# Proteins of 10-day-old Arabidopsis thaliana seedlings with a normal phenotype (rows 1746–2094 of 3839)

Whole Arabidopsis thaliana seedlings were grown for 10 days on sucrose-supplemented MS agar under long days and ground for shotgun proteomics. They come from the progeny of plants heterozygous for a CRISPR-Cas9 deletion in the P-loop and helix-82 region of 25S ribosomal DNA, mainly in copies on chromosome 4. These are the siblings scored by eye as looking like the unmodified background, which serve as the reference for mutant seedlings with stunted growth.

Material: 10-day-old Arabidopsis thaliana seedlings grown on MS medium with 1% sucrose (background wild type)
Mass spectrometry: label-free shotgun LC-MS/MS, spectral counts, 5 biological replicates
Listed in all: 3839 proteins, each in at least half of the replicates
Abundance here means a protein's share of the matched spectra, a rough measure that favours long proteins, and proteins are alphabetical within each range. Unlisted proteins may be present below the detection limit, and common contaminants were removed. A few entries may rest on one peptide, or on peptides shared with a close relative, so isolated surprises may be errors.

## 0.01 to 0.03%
4CL1 (4-coumarate--CoA ligase 1)
AAE7 (Acetate/butyrate--CoA ligase AAE7, peroxisomal)
AAO2 (Indole-3-acetaldehyde oxidase)
ABCB25 (ABC transporter B family member 25, mitochondrial)
ACBP6 (Acyl-CoA-binding domain-containing protein 6)
ADF2 (Actin-depolymerizing factor 2)
AGD9 (Probable ADP-ribosylation factor GTPase-activating protein AGD9)
AGM1 (Arabinogalactan O-methyltransferase 1)
AIG2LB (AIG2-like protein B)
AIP1-2 (Actin-interacting protein 1-2)
AK2 (Aspartokinase 2, chloroplastic)
ALAAT2 (Alanine aminotransferase 2, mitochondrial)
ALDH3I1 (Aldehyde dehydrogenase family 3 member I1, chloroplastic)
AMI1 (Amidase 1)
APG (GDSL esterase/lipase APG)
APG3 (Peptide chain release factor APG3, chloroplastic)
APP1 (Aminopeptidase P1)
APR1 (5'-adenylylsulfate reductase 1, chloroplastic)
ARA1 (L-arabinokinase)
At1g01800 (NAD(P)-binding Rossmann-fold superfamily protein)
At1g04430 (Probable methyltransferase PMT8)
AT1G04530.1 (Tetratricopeptide repeat (TPR)-like superfamily protein)
At1g05350 (Ubiquitin-like modifier-activating enzyme 5)
At1g08880 (Probable histone H2AXa)
At1g14710 (hydroxyproline-rich glycoprotein family protein)
At1g15730 (Cobalamin biosynthesis CobW-like protein)
AT1G17100.1 (SOUL heme-binding family protein)
At1g18060 (unknown protein)
At1g18660 (zinc finger (C3HC4-type RING finger) family protein)
At1g19130 (RmlC-like jelly roll fold protein)
At1g21080 (DNAJ heat shock N-terminal domain-containing protein)
At1g21440 (Phosphoenolpyruvate carboxylase family protein)
At1g29060 (Bet1-like protein At1g29060)
At1g29470 (Probable methyltransferase PMT24)
At1g33811 (GDSL esterase/lipase At1g33811)
At1g35340 (ATP-dependent protease La (LON) domain protein)
At1g36280 (L-Aspartase-like family protein)
At1g43190 (Polypyrimidine tract-binding protein homolog 3)
At1g48610 (Putative DNA-binding protein At1g48610)
At1g49750 (Leucine-rich repeat (LRR) family protein)
At1g50450 (Saccharopine dehydrogenase)
At1g60420 (Probable nucleoredoxin 1)
At1g60730 (Probable aldo-keto reductase 5)
At1g60770 (Large ribosomal subunit protein mL101 (rPPR4))
At1g63610 (unknown protein)
AT1G65540.1 (LETM1-like protein)
At1g66250 (Glucan endo-1,3-beta-glucosidase 2)
At1g66530 (Arginine--tRNA ligase, cytoplasmic)
At1g67280 (Probable lactoylglutathione lyase, chloroplastic)
At1g74640 (alpha/beta-Hydrolases superfamily protein)
At1g80030 (Molecular chaperone Hsp40/DnaJ family protein)
At2g14835 (RING/U-box superfamily protein)
At2g20280 (Zinc finger CCCH domain-containing protein 21)
At2g20490 (H/ACA ribonucleoprotein complex subunit 3-like protein)
At2g22230 (Thioesterase superfamily protein)
At2g25430 (Putative clathrin assembly protein At2g25430)
At2g26340 (unknown protein)
At2g29340 (Tropinone reductase homolog At2g29340)
At2g32640 (Lycopene beta/epsilon cyclase protein)
At2g34560 (P-loop containing nucleoside triphosphate hydrolases superfamily protein)
At2g34970 (Trimeric LpxA-like enzyme)
AT2G35660.1 (FAD/NAD(P)-binding oxidoreductase family protein)
At2g35830 (unknown protein)
At2g37230 (Large ribosomal subunit protein mL102 (rPPR5))
At2g37400 (Tetratricopeptide repeat (TPR)-like superfamily protein)
At2g39080 (NAD(P)-binding Rossmann-fold superfamily protein)
At2g39960 (Signal peptidase complex subunit 2)
At2g40290 (Eukaryotic translation initiation factor 2 subunit alpha homolog)
At2g42690 (Phospholipase A1-IIdelta)
AT3G06670.1 (binding)
AT3G11070.1 (Outer membrane OMP85 family protein)
At3g12080 (GTP-binding family protein)
At3g12800 (Peroxisomal 2,4-dienoyl-CoA reductase [(3E)-enoyl-CoA-producing])
At3g13160 (Small ribosomal subunit protein mS79 (rPPR3b))
At3g15260 (Probable protein phosphatase 2C 39)
At3g15360 (Thioredoxin M4, chloroplastic)
At3g17770 (Dihydroxyacetone kinase)
At3g17940 (Galactose mutarotase-like superfamily protein)
At3g19010 (2-oxoglutarate (2OG) and Fe(II)-dependent oxygenase superfamily protein)
At3g20670 (Probable histone H2A.2)
At3g20790 (NAD(P)-binding Rossmann-fold superfamily protein)
At3g22850 (Aluminium induced protein with YGL and LRDR motifs)
At3g27570 (Sucrase/ferredoxin-like family protein)
At3g29185 (Domain of unknown function (DUF3598))
At3g45190 (SIT4 phosphatase-associated family protein)
At3g45770 (Enoyl-[acyl-carrier-protein] reductase, mitochondrial)
At3g51140 (Protein of unknown function (DUF3353))
At3g57050 (Cystathionine beta-lyase, chloroplastic)
At3g59020 (Importin beta-like SAD2 homolog)
At3g59980 (Nucleic acid-binding, OB-fold-like protein)
AT3G63160.1 (FUNCTIONS IN: molecular_function unknown)
At4g02340 (alpha/beta-Hydrolases superfamily protein)
At4g15640 (unknown protein)
At4g18030 (Probable methyltransferase PMT14)
At4g24930 (Thylakoid lumenal 17.9 kDa protein, chloroplastic)
At4g27640 (ARM repeat superfamily protein)
At4g29670 (Thioredoxin-like 2-2, chloroplastic)
At4g33625 (FUNCTIONS IN: molecular_function unknown)
At4g35850 (Pentatricopeptide repeat-containing protein At4g35850, mitochondrial)
At4g36390 (CDK5RAP1-like protein)
At4g39280 (Phenylalanine--tRNA ligase alpha subunit, cytoplasmic)
At5g04885 (Glycosyl hydrolase family protein)
At5g08650 (Translation factor GUF1 homolog, chloroplastic)
At5g10160 (Thioesterase superfamily protein)
At5g10730 (NAD(P)-binding Rossmann-fold superfamily protein)
AT5G11720.1 (Glycosyl hydrolases family 31 protein)
At5g13360 (Auxin-responsive GH3 family protein)
At5g15910 (NAD(P)-binding Rossmann-fold superfamily protein)
At5g19860 (Protein of unknown function, DUF538)
At5g22100 (Probable RNA 3'-terminal phosphate cyclase-like protein)
At5g27670 (Probable histone H2A.5)
AT5G36210.1 (alpha/beta-Hydrolases superfamily protein)
AT5G37360.1 (unknown protein)
At5g42220 (Ubiquitin-like superfamily protein)
At5g44730 (Haloacid dehalogenase-like hydrolase (HAD) superfamily protein)
At5g46420 (16S rRNA processing protein RimM family)
At5g47840 (Adenylate kinase 2, chloroplastic)
At5g53850 (Probable bifunctional methylthioribulose-1-phosphate dehydratase/enolase-phosphatase E1)
At5g55610 (unknown protein)
At5g57040 (Lactoylglutathione lyase / glyoxalase I family protein)
At5g57330 (Galactose mutarotase-like superfamily protein)
At5g58110 (chaperone binding)
At5g64270 (splicing factor, putative)
At5g65840 (Thioredoxin superfamily protein)
At5g66550 (Maf-like protein)
ATR2 (NADPH--cytochrome P450 reductase 2)
ATX1 (Copper transport protein ATX1)
BETAB-AD (Beta-adaptin-like protein B)
BGAL6 (Beta-galactosidase 6)
BGAL8 (Beta-galactosidase 8)
BIG2 (Brefeldin A-inhibited guanine nucleotide-exchange protein 2)
BPG2 (GTP-binding protein BRASSINAZOLE INSENSITIVE PALE GREEN 2, chloroplastic)
BSK1 (Serine/threonine-protein kinase BSK1)
CBR2 (NADH-cytochrome b5 reductase-like protein)
CBSX1 (CBS domain-containing protein CBSX1, chloroplastic)
CCR1 (Cinnamoyl-CoA reductase 1)
CESA3 (Cellulose synthase A catalytic subunit 3 [UDP-forming])
CFIS2 (Pre-mRNA cleavage factor Im 25 kDa subunit 2)
CGR2 (Probable pectin methylesterase CGR2)
CLPD (Chaperone protein ClpD, chloroplastic)
CLPP2 (ATP-dependent Clp protease proteolytic subunit 2, mitochondrial)
CLSC5 (Probable methyltransferase At1g29790)
COG7 (Conserved oligomeric Golgi complex subunit 7)
CPK3 (Calcium-dependent protein kinase 3)
CPK9 (Calcium-dependent protein kinase 9)
CRR6 (Protein CHLORORESPIRATORY REDUCTION 6, chloroplastic)
CSN1 (COP9 signalosome complex subunit 1)
CXE5 (Probable carboxylesterase 5)
CYP71B6 (Cytochrome P450 71B6)
CYP83A1 (Cytochrome P450 83A1)
CYP84A1 (Cytochrome P450 84A1)
CYSD2 (Bifunctional L-3-cyanoalanine synthase/cysteine synthase D2)
DAAT (D-amino-acid transaminase, chloroplastic)
DAPB1 (4-hydroxy-tetrahydrodipicolinate reductase 1, chloroplastic)
DAPB2 (4-hydroxy-tetrahydrodipicolinate reductase 2, chloroplastic)
DCP5 (Protein decapping 5)
DCR (BAHD acyltransferase DCR)
DEGP7 (Protease Do-like 7)
DJ1D (Protein DJ-1 homolog D)
DPE1 (4-alpha-glucanotransferase DPE1, chloroplastic/amyloplastic)
DSK2A (Ubiquitin domain-containing protein DSK2a)
DUT (Deoxyuridine 5'-triphosphate nucleotidohydrolase)
DVR (Divinyl chlorophyllide a 8-vinyl-reductase, chloroplastic)
DXS (1-deoxy-D-xylulose-5-phosphate synthase, chloroplastic)
ECI2 (Enoyl-CoA delta isomerase 2, peroxisomal)
EFTS (Elongation factor Ts, mitochondrial)
EIF(ISO)4G2 (Eukaryotic translation initiation factor isoform 4G-2)
EIF2A (Eukaryotic translation initiation factor 2 subunit alpha)
EMB2731 (ER membrane protein complex subunit 8/9 homolog)
ERDJ2A (DnaJ protein ERDJ2A)
ERF1-2 (Eukaryotic peptide chain release factor subunit 1-2)
EXA1 (Protein ESSENTIAL FOR POTEXVIRUS ACCUMULATION 1)
FAAH (Fatty acid amide hydrolase)
FAD-OXR (Berberine bridge enzyme-like 22)
FAD6 (Omega-6 fatty acid desaturase, chloroplastic)
FHIT (Bifunctional bis(5'-adenosyl)-triphosphatase/adenylylsulfatase FHIT)
FKBP15-1 (Peptidyl-prolyl cis-trans isomerase FKBP15-1)
FKBP15-2 (Peptidyl-prolyl cis-trans isomerase FKBP15-2)
FKBP16-4 (Peptidyl-prolyl cis-trans isomerase FKBP16-4, chloroplastic)
FKBP19 (Peptidyl-prolyl cis-trans isomerase FKBP19, chloroplastic)
FKBP20-2 (Peptidyl-prolyl cis-trans isomerase FKBP20-2, chloroplastic)
FLA13 (Fasciclin-like arabinogalactan protein 13)
FLA8 (Fasciclin-like arabinogalactan protein 8)
FOLD2 (Bifunctional protein FolD 2)
FSD2 (Superoxide dismutase [Fe] 2, chloroplastic)
FTSH12 (ATP-dependent zinc metalloprotease FTSH 12, chloroplastic)
FTSH3 (ATP-dependent zinc metalloprotease FTSH 3, mitochondrial)
FTSH9 (ATP-dependent zinc metalloprotease FTSH 9, chloroplastic)
FTSHI1 (Probable inactive ATP-dependent zinc metalloprotease FTSHI 1, chloroplastic)
GAMMACA1 (Gamma carbonic anhydrase 1, mitochondrial)
GAMMACA3 (Gamma carbonic anhydrase 3, mitochondrial)
GER2 (Putative GDP-L-fucose synthase 2)
GGP1 (Gamma-glutamyl peptidase 1)
GGR (Heterodimeric geranylgeranyl pyrophosphate synthase small subunit, chloroplastic)
GH3.15 (Indole-3-acetic acid-amido synthetase GH3.15)
GLN1-3 (Glutamine synthetase cytosolic isozyme 1-3)
GLTP1 (Glycolipid transfer protein 1)
GLX2-2 (Hydroxyacylglutathione hydrolase cytoplasmic)
GPAT8 (Probable glycerol-3-phosphate acyltransferase 8)
GRXC2 (Glutaredoxin-C2)
GRXS14 (Monothiol glutaredoxin-S14, chloroplastic)
GSDA (Guanosine deaminase)
GSTU16 (Glutathione S-transferase U16)
GSTZ1 (Glutathione S-transferase Z1)
GYRA (DNA gyrase subunit A, chloroplastic/mitochondrial)
GYRBC (DNA gyrase subunit B, chloroplastic)
HEMA1 (Glutamyl-tRNA reductase 1, chloroplastic)
HIT4 (Protein HEAT INTOLERANT 4)
HO1 (Heme oxygenase 1, chloroplastic)
HSBP (Heat shock factor-binding protein)
IMPL1 (Phosphatase IMPL1, chloroplastic)
IPS1 (Inositol-3-phosphate synthase isozyme 1)
KAB1 (Probable voltage-gated potassium channel subunit beta)
KDSA2 (2-dehydro-3-deoxyphosphooctonate aldolase 2)
KING1 (SNF1-related protein kinase regulatory subunit gamma-1)
LACS1 (Long chain acyl-CoA synthetase 1)
LEA14 (Probable desiccation-related protein LEA14)
LON1 (Lon protease homolog 1, mitochondrial)
LPA1 (Protein LOW PSII ACCUMULATION 1, chloroplastic)
LSMT-L ([Fructose-bisphosphate aldolase]-lysine N-methyltransferase, chloroplastic)
Mge2 (GrpE protein homolog 2, mitochondrial)
ML3 (MD-2-related lipid-recognition protein 3)
MLP328 (MLP-like protein 328)
MORF9 (Multiple organellar RNA editing factor 9, chloroplastic)
MPC4 (Mitochondrial pyruvate carrier 4)
MPK4 (Mitogen-activated protein kinase 4)
MPK6 (Mitogen-activated protein kinase 6)
MRF1 (MA3 DOMAIN-CONTAINING TRANSLATION REGULATORY FACTOR 1)
MRL1 (Pentatricopeptide repeat-containing protein MRL1, chloroplastic)
MSBP2 (Membrane steroid-binding protein 2)
MSR1 (Protein MANNAN SYNTHESIS-RELATED 1)
MTX1 (Mitochondrial outer membrane import complex protein METAXIN)
MVD1 (Diphosphomevalonate decarboxylase MVD1, peroxisomal)
NAA10 (N-terminal acetyltransferase A complex catalytic subunit NAA10)
NAD7 (NADH dehydrogenase [ubiquinone] iron-sulfur protein 2)
NAP1;3 (Nucleosome assembly protein 1;3)
ndhJ (NAD(P)H-quinone oxidoreductase subunit J, chloroplastic)
ndhK (NAD(P)H-quinone oxidoreductase subunit K, chloroplastic)
ndhN (NAD(P)H-quinone oxidoreductase subunit N, chloroplastic)
ndhS (NAD(P)H-quinone oxidoreductase subunit S, chloroplastic)
NLP3 (Omega-amidase, chloroplastic)
NTF2 (Nuclear transport factor 2)
NUDT7 (Nudix hydrolase 7)
OEP61 (Outer envelope protein 61)
OMR1 (Threonine dehydratase biosynthetic, chloroplastic)
ORP3B (Oxysterol-binding protein-related protein 3B)
OTU5 (OVARIAN TUMOR DOMAIN-containing deubiquitinating enzyme 5)
OVA4 (Tryptophan--tRNA ligase, chloroplastic/mitochondrial)
P58IPK (DnaJ protein P58IPK homolog)
PAE11 (Pectin acetylesterase 11)
PAL3 (Phenylalanine ammonia-lyase 3)
PAO (Pheophorbide a oxygenase, chloroplastic)
PAPP5 (Serine/threonine-protein phosphatase 5)
PBC1 (Proteasome subunit beta type-3-A)
PDS5A (Sister chromatid cohesion protein PDS5 homolog A)
PECT1 (Ethanolamine-phosphate cytidylyltransferase)
PER16 (Peroxidase 16)
PER21 (Peroxidase 21)
PER49 (Peroxidase 49)
PER70 (Peroxidase 70)
PER72 (Peroxidase 72)
PES (Pescadillo homolog)
PEX22 (Peroxisome biogenesis protein 22)
PGL3 (6-phosphogluconolactonase 3, chloroplastic)
PHOT1 (Phototropin-1)
PIP1-3 (Aquaporin PIP1-3)
PLR1 (Pyridoxal reductase, chloroplastic)
PMAT1 (Phenolic glucoside malonyltransferase 1)
PNSL2 (Photosynthetic NDH subunit of lumenal location 2, chloroplastic)
PP2A3 (Serine/threonine-protein phosphatase PP2A-3 catalytic subunit)
PP2AA3 (Serine/threonine-protein phosphatase 2A 65 kDa regulatory subunit A gamma isoform)
PP2AB1 (Serine/threonine protein phosphatase 2A 55 kDa regulatory subunit B alpha isoform)
PPD2 (PsbP domain-containing protein 2, chloroplastic)
PRXIID (Peroxiredoxin-2D)
PSRP5 (Large ribosomal subunit protein cL37)
PUR2 (Phosphoribosylamine--glycine ligase, chloroplastic)
PYD1 (Dihydropyrimidine dehydrogenase (NADP(+)), chloroplastic)
PYD3 (Beta-ureidopropionase)
RABA1F (Ras-related protein RABA1f)
RABA1G (Ras-related protein RABA1g)
RBG2 (Glycine-rich RNA-binding protein 2, mitochondrial)
RBP45A (Polyadenylate-binding protein RBP45A)
RBP47B (Polyadenylate-binding protein RBP47B)
RBSK (Ribokinase)
RD19C (Probable cysteine protease RD19C)
REC3 (Protein REDUCED CHLOROPLAST COVERAGE 3)
RECA (DNA repair protein recA homolog 1, chloroplastic)
RFS2 (Probable galactinol--sucrose galactosyltransferase 2)
RH26 (DEAD-box ATP-dependent RNA helicase 26)
RH5 (DEAD-box ATP-dependent RNA helicase 5)
RH6 (DEAD-box ATP-dependent RNA helicase 6)
RHON1 (Rho-N domain-containing protein 1, chloroplastic)
RIBA1 (Bifunctional riboflavin biosynthesis protein RIBA 1, chloroplastic)
RPL10A (Large ribosomal subunit protein uL16z)
rpl16 (Large ribosomal subunit protein uL16c)
rpl23-A (Large ribosomal subunit protein uL23cz/uL23cy)
RPL24B (Large ribosomal subunit protein eL24y)
RPL27B (Large ribosomal subunit protein eL27y)
RPL31C (Large ribosomal subunit protein eL31x)
RPL35 (Large ribosomal subunit protein bL35c)
RPL37AB (Large ribosomal subunit protein eL43z)
RPL38A (Large ribosomal subunit protein eL38z/eL38y)
rpoC1 (DNA-directed RNA polymerase subunit beta')
RPP3B (Large ribosomal subunit protein P3y)
RPS21B (Small ribosomal subunit protein eS21z)
RPS24B (Small ribosomal subunit protein eS24y)
RPS26C (Small ribosomal subunit protein eS26x)
RPS6 (Small ribosomal subunit protein bS6c)
SCPL25 (Serine carboxypeptidase-like 25)
SDH6 (Succinate dehydrogenase subunit 6, mitochondrial)
SDHAF2 (Succinate dehydrogenase assembly factor 2, mitochondrial)
SEC23B (Protein transport protein SEC23 B)
SEC3A (Exocyst complex component SEC3A)
SEC6 (Exocyst complex component SEC6)
SGT1B (Protein SGT1 homolog B)
SKD1 (Protein SUPPRESSOR OF K(+) TRANSPORT GROWTH DEFECT 1)
SMT2 (24-methylenesterol C-methyltransferase 2)
SSL8 (Protein STRICTOSIDINE SYNTHASE-LIKE 8)
STIC2 (Nucleoid-associated protein At2g24020, chloroplastic)
STN7 (Serine/threonine-protein kinase STN7, chloroplastic)
SYNO (Asparagine--tRNA ligase, chloroplastic/mitochondrial)
SYT5 (Synaptotagmin-5)
TAT (Tyrosine aminotransferase)
TFCA (Tubulin-folding cofactor A)
TIC20-II (Protein TIC 20-II, chloroplastic)
TIM9 (Mitochondrial import inner membrane translocase subunit TIM9)
TIP1-2 (Aquaporin TIP1-2)
TL20.3 (Thylakoid lumenal protein TL20.3, chloroplastic)
TMK4 (Receptor-like kinase TMK4)
TMN1 (Transmembrane 9 superfamily member 1)
TOC34 (Translocase of chloroplast 34, chloroplastic)
TOPP6 (Serine/threonine-protein phosphatase PP1 isozyme 6)
TPL (Protein TOPLESS)
TPS7 (Probable alpha,alpha-trehalose-phosphate synthase [UDP-forming] 7)
TPT (Triose phosphate/phosphate translocator TPT, chloroplastic)
TSB2 (Tryptophan synthase beta chain 2, chloroplastic)
TTL (Uric acid degradation bifunctional protein TTL)
TUBG1 (Tubulin gamma-1 chain)
UEV1D (Ubiquitin-conjugating enzyme E2 variant 1D)
UGT73B1 (UDP-glycosyltransferase 73B1)
UGT73C5 (UDP-glycosyltransferase 73C5)
UGT74C1 (UDP-glycosyltransferase 74C1)
UGT75D1 (UDP-glycosyltransferase 75D1)
UPL2 (E3 ubiquitin-protein ligase UPL2)
VAMP721 (Vesicle-associated membrane protein 721)
VSR4 (Vacuolar-sorting receptor 4)
WDR12 (Ribosome biogenesis protein WDR12 homolog)
XTH24 (Xyloglucan endotransglucosylase/hydrolase protein 24)
Y3IP1 (Ycf3-interacting protein 1, chloroplastic)